== Mus musculus Susd5 (Sushi domain containing 5) ==

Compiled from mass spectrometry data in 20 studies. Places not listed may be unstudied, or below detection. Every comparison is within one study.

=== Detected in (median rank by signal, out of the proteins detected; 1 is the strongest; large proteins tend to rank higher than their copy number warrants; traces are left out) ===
• nucleus pulposus	rank 340 of 4300 (1 study)
• cerebrospinal fluid	rank 490 of 1900 (4 studies, 490 to 540)
• aorta	rank 670 of 3200 (4 studies, 390 to 1600)
• thoracic aorta	rank 1500 of 7900 (1 study)
• superior mesenteric artery	rank 910 of 2400 (1 study)
• prefrontal cortex	rank 3500 of 6400 (1 study)
• cerebral cortex	rank 4300 of 7500 (2 studies, 2900 to 5600)
• striatum	rank 5400 of 7800 (1 study)
• brain	rank 6300 of 9100 (2 studies, 5600 to 6900)

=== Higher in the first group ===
• trametinib plus nintedanib (3 days) vs untreated, in secreted proteins in concentrated culture supernatant of mouse 9091 pancreatic cancer cells: 5.9x (n=3)
• trametinib plus nintedanib (7 days) vs untreated, in secreted proteins in concentrated culture supernatant of mouse 9091 pancreatic cancer cells: 3.8x (n=3)

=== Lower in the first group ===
• high-fat diet vs normal chow diet, in aorta arch of adult male Ldlr-/- mice: 2x (n=5)
• angiotensin II infusion vs saline, in aorta segments of adult male Apoe-/- mice: 1.5x (n=48)
• Slc6a6 (TauT) knockout vs wild type, in Lin-negative leukemia stem cells sorted from spleens of leukemic mice: 2.9x (n=5)

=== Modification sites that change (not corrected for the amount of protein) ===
• S321 phosphorylation (G3UW60): pilocarpine-induced status epilepticus vs mock treatment, both 24 h after, diazepam given to both, in hippocampus of adult male C57BL/6N mice: 2.5x lower (n=4)